# Homo sapiens ATP6V0D2 – V-type proton ATPase subunit d 2

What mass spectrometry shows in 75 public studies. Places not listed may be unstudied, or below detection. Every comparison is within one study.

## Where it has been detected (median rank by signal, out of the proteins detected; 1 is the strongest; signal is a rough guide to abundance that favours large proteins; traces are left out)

* temporal cortex | rank 580 of 4300 (1 study)
* temporal lobe | rank 670 of 3800 (1 study)
* amygdala | rank 550 of 1700 (1 study)
* cerebellum | rank 920 of 3400 (2 studies, 770 to 1100)
* parietal cortex | rank 1000 of 3700 (1 study)
* brain | rank 1200 of 4300 (2 studies, 1000 to 1300)
* microglia | rank 1600 of 7200 (1 study)
* monocyte-derived macrophages | rank 1400 of 5000 (8 studies, middle half 960 to 1800)
* frontal cortex | rank 1300 of 3900 (2 studies, 1100 to 1500)
* 451Lu cells | rank 1400 of 4000 (1 study)
* kidney | rank 1700 of 4500 (3 studies, 1200 to 2600)
* organotypic epidermis | rank 2200 of 6700 (1 study)
* circulating osteoprogenitor cells | rank 1500 of 2900 (1 study)
* cardiac fibroblasts | rank 1800 of 3900 (1 study)
* macrophages | rank 1800 of 3600 (2 studies, 1400 to 2200)
* mesenchymal stem cells | rank 1600 of 2700 (1 study)
* substantia nigra | rank 2300 of 5200 (1 study)
* skin organoid epidermis | rank 2700 of 7100 (1 study)
* carotid atherosclerotic plaque | rank 2200 of 4400 (1 study)
* monocytes | rank 1800 of 2800 (1 study)
* U-87 MG cells | rank 3000 of 7400 (1 study)
* SK-MEL-28 cells | rank 3700 of 11000 (1 study)
* monocytes (Homo sapiens with Zika virus) | rank 1900 of 2800 (1 study)
* HT-29 cells | rank 3700 of 9400 (2 studies, 2500 to 5000)
* high-grade glioma | rank 2600 of 4600 (1 study)
* occipital cortex | rank 2400 of 3800 (1 study)
* iPSC-derived macrophages | rank 2900 of 5300 (3 studies, 440 to 5100)
* peripheral blood leukemia cells | rank 3000 of 5500 (1 study)
* vertebra | rank 3200 of 5700 (1 study)
* MDA-MB-468 cells | rank 4400 of 11000 (1 study)
* kidney tubulointerstitium | rank 3500 of 6800 (1 study)
* diffuse intrinsic pontine glioma cells | rank 2800 of 4100 (1 study)
* peripheral blood AML blasts | rank 3300 of 5500 (1 study)
* NT2-D1 cells | rank 3200 of 5000 (1 study)
* KM12 cells | rank 3800 of 6700 (1 study)
* transplanted colon organoids | rank 3800 of 6700 (1 study)
* Merkel cell carcinoma xenograft tumor (Homo sapiens with Mus musculus) | rank 4900 of 11000 (1 study)
* Ewing sarcoma cells | rank 4000 of 7300 (1 study)
* pelvis | rank 3500 of 5400 (1 study)
* HEK293T cells | rank 4400 of 8300 (2 studies, 3700 to 5000)
* dentate gyrus | rank 3400 of 4900 (1 study)
* SCaBER cells | rank 3600 of 5400 (1 study)
* colon goblet cells | rank 4100 of 6800 (1 study)
* RCC4 cells | rank 4000 of 6300 (1 study)
* HMy2.C1R cells | rank 4500 of 7700 (1 study)
* HUVEC-CS cells | rank 4000 of 5900 (1 study)
* A2780 cells | rank 4500 of 7300 (1 study)
* colon organoids | rank 4600 of 7500 (1 study)
* jejunal enteroids | rank 4400 of 6700 (1 study)
* SH-SY5Y cells | rank 5000 of 8600 (2 studies, 4400 to 5500)
* K562 cells | rank 4800 of 7700 (2 studies, 4300 to 5200)
* induced pluripotent stem cells | rank 4800 of 7800 (3 studies, 4300 to 5100)
* cardiac organoids | rank 4400 of 6600 (1 study)
* iPSC-derived endothelial cells | rank 4600 of 6700 (1 study)
* HCT116 cells | rank 6400 of 11000 (1 study)
* 1321N1 cells | rank 7000 of 11000 (1 study)
* Huh7 cells | rank 7000 of 11000 (1 study)
* prostate cancer cells | rank 6700 of 9600 (1 study)
* iPSC-derived cardiomyocytes | rank 7400 of 11000 (1 study)

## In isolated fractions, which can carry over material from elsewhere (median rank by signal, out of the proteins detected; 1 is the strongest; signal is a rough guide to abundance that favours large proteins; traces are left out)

* IMR-90 cells, insoluble fraction | rank 540 of 7300 (1 study)
* IMR-90 cells, lysosomes | rank 270 of 1300 (1 study)
* urine, extracellular vesicles | rank 410 of 1700 (1 study)

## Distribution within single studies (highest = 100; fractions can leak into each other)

* G-361 cells 100, SK-MEL-1 cells 18, SK-MEL-3 cells 11, SH-4 cells 8, down to A375 cells 3

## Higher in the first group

* TGFB1 (10 ng/mL, 48 h) vs untreated [human HCCLM3 hepatocellular carcinoma cells]: 2× (n=3)
* narciclasine (24 h) vs DMSO [human HMC3 microglial cells]: 1.6× (n=3)
* RSL3 vs vehicle (DMSO) [human HT-1080 fibrosarcoma cells]: 1.4× (n=3)
* day 7 of differentiation vs day 0 iPSCs [human Ff-I01 iPSCs differentiated into hepatocyte-like cells in 2D culture]: 2.1× (n=3)
* day 9 of differentiation vs day 0 iPSCs [human Ff-I01 iPSCs differentiated into hepatocyte-like cells in 2D culture]: 2.2× (n=3)
* day 11 of differentiation vs day 0 iPSCs [human Ff-I01 iPSCs differentiated into hepatocyte-like cells in 2D culture]: 2.7× (n=3)
* day 13 of differentiation vs day 0 iPSCs [human Ff-I01 iPSCs differentiated into hepatocyte-like cells in 2D culture]: 4.7× (n=3); this study has 2 more such comparisons
* chromophobe renal cell carcinoma tumour vs adjacent healthy kidney tissue [adjacent non-tumour kidney tissue from patients with chromophobe renal cell carcinoma]: 130× (n=10)
* CAF-induced MDSC vs immature dendritic cells [monocyte-derived myeloid cells from healthy human blood donors]: quantified only in CAF-induced MDSC (n=3)
* CDS2 knockout vs control sgRNA [human SK-MEL-2 melanoma cells]: 2.8× (n=4)

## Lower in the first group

* IFN-γ (24 h) vs no IFN-γ, both with PTP4A1 siRNA [human NCI-H1944 lung adenocarcinoma cells]: 1.3× (n=3)
* 10 µM TBBPA vs DMSO (4 days) [in vitro differentiated human SGBS adipocytes]: 2.2× (n=4)
* 10 µM TBBPS vs DMSO (4 days) [in vitro differentiated human SGBS adipocytes]: 1.6× (n=4)
* reconditioning with whole blood vs decellularized [tissue-engineered human veins]: 1.8× (n=15)

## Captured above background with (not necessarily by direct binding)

* Sid bait pull-down vs resin without bait, untreated cells [Sid-bait resin pull-downs from human cultured cells]: 16× (n=3)
* Sid bait pull-down vs resin without bait, monensin-treated cells [Sid-bait resin pull-downs from human cultured cells]: quantified only in monensin, Sid (n=3)